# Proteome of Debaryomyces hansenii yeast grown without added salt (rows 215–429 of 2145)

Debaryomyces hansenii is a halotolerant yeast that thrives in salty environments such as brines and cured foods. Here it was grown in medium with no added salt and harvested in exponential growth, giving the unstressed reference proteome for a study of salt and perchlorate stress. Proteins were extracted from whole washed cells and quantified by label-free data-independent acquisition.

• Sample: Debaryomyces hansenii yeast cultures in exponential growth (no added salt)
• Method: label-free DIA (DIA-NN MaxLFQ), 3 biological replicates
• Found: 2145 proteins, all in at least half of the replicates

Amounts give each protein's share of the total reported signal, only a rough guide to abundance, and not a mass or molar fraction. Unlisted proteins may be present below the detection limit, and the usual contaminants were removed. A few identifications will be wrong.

215. DEHA2G04136g 26S proteasome regulatory subunit 6B homolog: 0.076%
216. DEHA2B07524g Peptidyl-prolyl cis-trans isomerase: 0.075%
217. ACH1 Acetyl-CoA hydrolase: 0.075%
218. DEHA2F14960g 5-aminoimidazole-4-carboxamide ribonucleotide formyltransferase: 0.075%
219. DEHA2G18766g glucan 1,3-beta-glucosidase: 0.074%
220. DEHA2A08778g DEHA2A08778p: 0.074%
221. DEHA2F05346g Fumarate hydratase: 0.073%
222. DEHA2E19646g Fimbrin: 0.073%
223. DEHA2F06820g Lysine--tRNA ligase: 0.072%
224. DEHA2B02596g Malate dehydrogenase: 0.072%
225. DEHA2B14344g DEHA2B14344p: 0.072%
226. DEHA2C03630g DEHA2C03630p: 0.072%
227. DEHA2A04774g Phospho-2-dehydro-3-deoxyheptonate aldolase: 0.071%
228. DEHA2C17204g Glutamate dehydrogenase: 0.071%
229. DEHA2G11748g H/ACA ribonucleoprotein complex subunit CBF5: 0.071%
230. HEM1 5-aminolevulinate synthase, mitochondrial: 0.071%
231. DEHA2F07942g ATP synthase subunit 4, mitochondrial: 0.07%
232. DEHA2F22374g Alpha-1,4 glucan phosphorylase: 0.07%
233. DEHA2E07722g Diadenosine tetraphosphate synthetase: 0.07%
234. DEHA2D07568g NADH:ubiquinone reductase (non-electrogenic): 0.07%
235. DEHA2B11550g GTP-binding protein RHO1: 0.069%
236. DEHA2A06886g aromatic-amino-acid transaminase: 0.068%
237. DEHA2F25564g ATP synthase subunit d, mitochondrial: 0.068%
238. DEHA2C12034g Proteasome endopeptidase complex: 0.067%
239. DEHA2E23628g Protein disulfide-isomerase: 0.067%
240. DEHA2E05500g ATP synthase subunit 5, mitochondrial: 0.066%
241. DEHA2D10912g Acyl carrier protein: 0.066%
242. TIM50 Mitochondrial import inner membrane translocase subunit TIM50: 0.065%
243. DED81 Asparagine--tRNA ligase, cytoplasmic: 0.065%
244. DEHA2F01804g Inosine-5'-monophosphate dehydrogenase: 0.064%
245. NHP6 Non-histone chromosomal protein 6: 0.063%
246. DEHA2G06314g Nucleolar protein 56: 0.063%
247. TIF32 Eukaryotic translation initiation factor 3 subunit A: 0.063%
248. DEHA2D04026g DEHA2D04026p: 0.06%
249. DEHA2G06050g DEHA2G06050p: 0.06%
250. DEHA2B13288g 2-isopropylmalate synthase: 0.06%
251. DEHA2E03630g Aspartate aminotransferase: 0.059%
252. DEHA2F26004g E3 ubiquitin ligase complex SCF subunit: 0.059%
253. DEHA2F13992g Phosphotransferase: 0.058%
254. ERG6 Sterol 24-C-methyltransferase: 0.058%
255. DEHA2B07106g Adenosine kinase: 0.057%
256. NSA2 Ribosome biogenesis protein NSA2: 0.057%
257. DEHA2D10340g DEHA2D10340p: 0.057%
258. DEHA2A02574g Protein PBDC1 homolog: 0.056%
259. DEHA2A06534g DEHA2A06534p: 0.056%
260. DEHA2D05346g DEHA2D05346p: 0.056%
261. COX2 Cytochrome c oxidase subunit 2: 0.054%
262. DEHA2C01298g Phenylalanine--tRNA ligase: 0.054%
263. DEHA2B03696g DEHA2B03696p: 0.054%
264. DEHA2B04730g Cytochrome c oxidase subunit: 0.054%
265. DEHA2A11660g DEHA2A11660p: 0.054%
266. DEHA2G07898g Guanylate kinase: 0.054%
267. DEHA2E23078g DEHA2E23078p: 0.053%
268. DEHA2A02992g Tubulin alpha chain: 0.053%
269. DEHA2E13926g DEHA2E13926p: 0.053%
270. DEHA2C05258g phosphoglucomutase (alpha-D-glucose-1,6-bisphosphate-dependent): 0.052%
271. DEHA2A12100g Aspartate--tRNA ligase: 0.051%
272. DEHA2G13662g DEHA2G13662p: 0.051%
273. DEHA2F17424g Saccharopine dehydrogenase [NADP(+), L-glutamate-forming]: 0.051%
274. DEHA2G24574g CTP synthase: 0.051%
275. DEHA2G20482g Multifunctional fusion protein: 0.05%
276. DEHA2F25476g Monothiol glutaredoxin-5, mitochondrial: 0.05%
277. DEHA2E13552g sphingolipid C(9)-methyltransferase: 0.05%
278. DEHA2D15356g H(+)-transporting two-sector ATPase: 0.05%
279. LOS1 Exportin-T: 0.049%
280. DEHA2F23738g DEHA2F23738p: 0.049%
281. DEHA2A02926g 3-hydroxy-3-methylglutaryl coenzyme A synthase: 0.049%
282. CCP1 Cytochrome c peroxidase, mitochondrial: 0.049%
283. DEHA2E03784g Chorismate synthase: 0.048%
284. DEHA2F01364g Pyridoxal 5'-phosphate synthase (glutamine hydrolyzing): 0.048%
285. GUA1 GMP synthase [glutamine-hydrolyzing]: 0.048%
286. DEHA2E04906g Clathrin heavy chain: 0.048%
287. DEHA2F23012g Glutamyl-tRNA synthetase: 0.048%
288. RPL37 Large ribosomal subunit protein eL37: 0.048%
289. ALA1 Alanine--tRNA ligase: 0.048%
290. DEHA2G18634g DEHA2G18634p: 0.048%
291. DEHA2D12540g DEHA2D12540p: 0.048%
292. DEHA2B06182g DEHA2B06182p: 0.048%
293. DEHA2B11000g D-3-phosphoglycerate dehydrogenase: 0.047%
294. DEHA2B09570g DEHA2B09570p: 0.047%
295. DEHA2F08514g Homocitrate synthase: 0.046%
296. DEHA2C10274g Glucose-6-phosphate 1-dehydrogenase: 0.046%
297. DEHA2G02464g Sugar phosphate phosphatase: 0.046%
298. DEHA2D02948g DEHA2D02948p: 0.046%
299. DEHA2E07436g 26S proteasome regulatory subunit 7 homolog: 0.046%
300. DEHA2E04026g DEHA2E04026p: 0.046%
301. DEHA2A13992g DEHA2A13992p: 0.045%
302. DEHA2E01562g E2 ubiquitin-conjugating enzyme: 0.044%
303. LEU2 3-isopropylmalate dehydrogenase: 0.044%
304. DEHA2G01100g DEHA2G01100p: 0.043%
305. DED1 ATP-dependent RNA helicase DED1: 0.043%
306. ACS2 Acetyl-coenzyme A synthetase 2: 0.043%
307. DEHA2E11594g DEHA2E11594p: 0.043%
308. DEHA2B07062g DEHA2B07062p: 0.043%
309. DEHA2F07590g Phenylalanyl-tRNA synthetase beta subunit: 0.043%
310. DEHA2E12232g Vacuolar protein sorting-associated protein 1: 0.043%
311. DEHA2C05236g Aspartate transaminase: 0.042%
312. DEHA2D18304g DEHA2D18304p: 0.042%
313. DEHA2C09306g Pyruvate carboxylase: 0.042%
314. DEHA2E14542g DEHA2E14542p: 0.042%
315. DEHA2D10824g DEHA2D10824p: 0.042%
316. SAR1 Small COPII coat GTPase SAR1: 0.042%
317. DEHA2D12430g Vacuolar protein sorting-associated protein: 0.042%
318. DEHA2D04180g 6,7-dimethyl-8-ribityllumazine synthase: 0.042%
319. DEHA2C13706g Prolyl-tRNA synthetase: 0.041%
320. DEHA2C10956g Eukaryotic translation initiation factor 5B: 0.041%
321. GLN1 Glutamine synthetase: 0.041%
322. DEHA2F26070g AIR synthase: 0.041%
323. DEHA2C03124g DEHA2C03124p: 0.041%
324. DEHA2A08734g Proteasome endopeptidase complex: 0.04%
325. DEHA2F10120g DEHA2F10120p: 0.04%
326. DEHA2D10186g ATP-dependent 6-phosphofructokinase: 0.04%
327. DEHA2E08910g DEHA2E08910p: 0.04%
328. DEHA2C07018g Saccharopine dehydrogenase: 0.04%
329. DEHA2F21120g DEHA2F21120p: 0.04%
330. DEHA2E06556g Phosphotransferase: 0.04%
331. DEHA2B12980g 2-dehydropantolactone reductase: 0.04%
332. DEHA2D14124g dihydroxy-acid dehydratase: 0.039%
333. DEHA2C08184g DEHA2C08184p: 0.039%
334. HAS1 ATP-dependent RNA helicase HAS1: 0.039%
335. DEHA2F24750g Eukaryotic translation initiation factor 2 subunit alpha: 0.039%
336. DEHA2F06798g Eukaryotic translation initiation factor 3 subunit H: 0.039%
337. DEHA2F01298g Homoserine dehydrogenase: 0.039%
338. DEHA2E01628g Cytochrome c oxidase subunit: 0.038%
339. DEHA2D14432g DEHA2D14432p: 0.038%
340. DEHA2B10252g Threonyl-tRNA synthetase: 0.038%
341. DEHA2E22858g MICOS complex subunit MIC10: 0.038%
342. DEHA2F06402g Uroporphyrinogen decarboxylase: 0.038%
343. DEHA2E08888g Succinate dehydrogenase [ubiquinone] flavoprotein subunit, mitochondrial: 0.037%
344. DEHA2C10934g NADH dehydrogenase [ubiquinone] 1 alpha subcomplex subunit 13: 0.037%
345. DEHA2G06974g Probable electron transfer flavoprotein subunit beta: 0.037%
346. DEHA2A02508g Probable endonuclease LCL3: 0.037%
347. DEHA2F10450g Glutamate decarboxylase: 0.037%
348. DEHA2D08800g Tubulin beta chain: 0.037%
349. DEHA2B07502g DEHA2B07502p: 0.037%
350. DEHA2D05544g DEHA2D05544p: 0.036%
351. GLR1 Glutathione reductase: 0.036%
352. DHH1 ATP-dependent RNA helicase DHH1: 0.036%
353. DEHA2F23342g Ferrochelatase: 0.035%
354. DEHA2D10472g DEHA2D10472p: 0.035%
355. DEHA2G05808g S-(hydroxymethyl)glutathione dehydrogenase: 0.035%
356. DEHA2G18546g Tyrosine--tRNA ligase: 0.035%
357. DEHA2C09658g 26S proteasome regulatory subunit 8 homolog: 0.035%
358. TIM10 Mitochondrial import inner membrane translocase subunit TIM10: 0.034%
359. DEHA2F08360g NADH dehydrogenase [ubiquinone] flavoprotein 1, mitochondrial: 0.034%
360. DEHA2B15862g Phosphoribosylaminoimidazole-succinocarboxamide synthase: 0.034%
361. DEHA2F07414g Leucyl-tRNA synthetase: 0.034%
362. DEHA2G21032g alcohol dehydrogenase: 0.033%
363. DBP5 ATP-dependent RNA helicase DBP5: 0.033%
364. DEHA2D00330g Probable NADPH dehydrogenase: 0.033%
365. DEHA2B15334g DEHA2B15334p: 0.033%
366. DEHA2F08580g DEHA2F08580p: 0.032%
367. RVB2 RuvB-like helicase 2: 0.032%
368. MET3 Sulfate adenylyltransferase: 0.032%
369. SEC24 Protein transport protein SEC24: 0.032%
370. HTA2 Histone H2A.2: 0.032%
371. RPS29 Small ribosomal subunit protein uS14: 0.032%
372. DEHA2F06666g Eukaryotic translation initiation factor 4C: 0.032%
373. DEHA2C04576g Probable NADPH dehydrogenase: 0.032%
374. DEHA2A06380g Isoleucyl-tRNA synthetase: 0.032%
375. DEHA2A09790g DEHA2A09790p: 0.032%
376. DEHA2D09966g Coronin: 0.032%
377. DEHA2C15686g cystathionine gamma-lyase: 0.031%
378. DEHA2B09350g Mannose-6-phosphate isomerase: 0.031%
379. DEHA2F19228g Ribonucloprotein: 0.031%
380. DEHA2G16676g Proteasome endopeptidase complex: 0.031%
381. DEHA2E19580g Ribosome assembly factor mrt4: 0.03%
382. DEHA2A11814g DEHA2A11814p: 0.03%
383. DEHA2B11022g 26S proteasome regulatory subunit RPN2: 0.03%
384. YKT6 Synaptobrevin homolog YKT6: 0.03%
385. DEHA2D06952g Branched-chain-amino-acid aminotransferase: 0.03%
386. DEHA2F13068g D-xylose reductase [NAD(P)H]: 0.03%
387. DEHA2C11792g DEHA2C11792p: 0.03%
388. DEHA2G02134g Acetolactate synthase: 0.03%
389. RBV1 RuvB-like helicase 1: 0.03%
390. DEHA2F24860g DEHA2F24860p: 0.03%
391. DEHA2D03036g DEHA2D03036p: 0.03%
392. DEHA2E21604g Acetohydroxy-acid synthase small subunit: 0.03%
393. DEHA2G12518g Translation initiation factor RLI1: 0.029%
394. DEHA2F07348g Orotate phosphoribosyltransferase: 0.029%
395. DEHA2B13728g Prohibitin: 0.029%
396. DEHA2G22792g Formylglycinamide ribonucleotide amidotransferase: 0.029%
397. TIF35 Eukaryotic translation initiation factor 3 subunit G: 0.029%
398. DEHA2B15070g assimilatory sulfite reductase (NADPH): 0.029%
399. DEHA2B05544g DEHA2B05544p: 0.029%
400. DBP2 ATP-dependent RNA helicase DBP2: 0.029%
401. DEHA2G07590g Arginyl-tRNA synthetase: 0.029%
402. DEHA2G24310g Glycerol kinase: 0.029%
403. DEHA2D16786g Found in mitochondrial proteome protein 38: 0.029%
404. DEHA2F02728g Glutamate-5-semialdehyde dehydrogenase: 0.029%
405. DEHA2E00836g L-lactate dehydrogenase (cytochrome): 0.029%
406. DEHA2D17842g Proliferating cell nuclear antigen: 0.028%
407. DEHA2F18986g Threonine synthase: 0.028%
408. DEHA2F13266g Actin-related protein 2/3 complex subunit: 0.028%
409. BCP1 Protein BCP1: 0.028%
410. HTZ1 Histone H2A.Z: 0.028%
411. DEHA2E10692g Isocitrate dehydrogenase: 0.028%
412. DEHA2C09614g DEHA2C09614p: 0.028%
413. DEHA2F22836g Glutaminyl-tRNA synthetase: 0.028%
414. DEHA2C06182g Ribosome production factor 2 homolog: 0.028%
415. DEHA2B12034g Anthranilate synthase component 2: 0.028%
416. DEHA2C04334g 60S ribosome subunit biogenesis protein NIP7: 0.027%
417. DEHA2F16456g Coproporphyrinogen oxidase: 0.027%
418. RPB5 DNA-directed RNA polymerases I, II, and III subunit RPABC1: 0.027%
419. NIP1 Eukaryotic translation initiation factor 3 subunit C: 0.027%
420. DEHA2G19382g Succinate dehydrogenase [ubiquinone] iron-sulfur subunit, mitochondrial: 0.027%
421. DEHA2G24156g DEHA2G24156p: 0.027%
422. DEHA2E23826g DEHA2E23826p: 0.027%
423. DEHA2F16236g Cysteine synthase 1: 0.027%
424. DEHA2E01144g DEHA2E01144p: 0.027%
425. DEHA2A14388g DEHA2A14388p: 0.027%
426. DEHA2F17204g Ubiquitin-activating enzyme E1 1: 0.027%
427. SNU13 13 kDa ribonucleoprotein-associated protein: 0.027%
428. DEHA2F13904g Proteasome endopeptidase complex: 0.027%
429. DEHA2B14454g Prohibitin: 0.027%